## Drosophila melanogaster Gs1 Glutamine synthetase 1, mitochondrial [P20477]

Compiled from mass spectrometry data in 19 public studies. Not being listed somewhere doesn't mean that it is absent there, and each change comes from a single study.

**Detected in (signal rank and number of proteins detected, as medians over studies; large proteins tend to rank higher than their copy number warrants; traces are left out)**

- head: no. 170 of 4600 (4 studies, 130 to 290)
- prepupa: no. 220 of 6900 (1 study)
- larva: no. 200 of 5100 (2 studies, 160 to 250)
- flight muscle: no. 190 of 2200 (1 study)
- S2R+ cells: no. 330 of 4200 (1 study)
- whole body: no. 340 of 3100 (3 studies, 180 to 490)
- midgut: no. 770 of 1900 (2 studies, 750 to 790)
- male accessory gland: no. 700 of 1500 (1 study)
- embryo: no. 770 of 1600 (1 study)
- female reproductive tract: no. 1000 of 1700 (1 study)
- testis: no. 2000 of 5700 (1 study)
- preblastoderm embryo extract: no. 1600 of 2500 (1 study)

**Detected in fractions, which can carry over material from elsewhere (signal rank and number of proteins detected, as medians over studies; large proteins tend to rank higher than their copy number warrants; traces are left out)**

- brain, mitochondria: no. 60 of 2000 (1 study)

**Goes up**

- POLγ exonuclease-deficient mtDNA mutator vs tamas wild-type control [fat body of third instar Drosophila melanogaster larvae]: 2.1× (n=4)

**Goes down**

- Lsp2 knockdown vs control [Drosophila melanogaster prepupae]: 1.7× (n=6)

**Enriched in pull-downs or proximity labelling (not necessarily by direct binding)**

- Golgi Mgat2-TurboID vs cytosolic V5-TurboID labeling [NeutrAvidin pull-downs of biotinylated proteins from fat body of Drosophila melanogaster larvae 6 h after wing imaginal disc ablation]: 2.1× (n=3)
- ER BirA*G3-ER vs cytosolic V5-TurboID labeling [NeutrAvidin pull-downs of biotinylated proteins from fat body of Drosophila melanogaster larvae 6 h after wing imaginal disc ablation]: 2.3× (n=3)

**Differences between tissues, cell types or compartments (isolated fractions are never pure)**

- jump muscle vs flight muscle [Drosophila melanogaster]: 1.5× higher (n=2)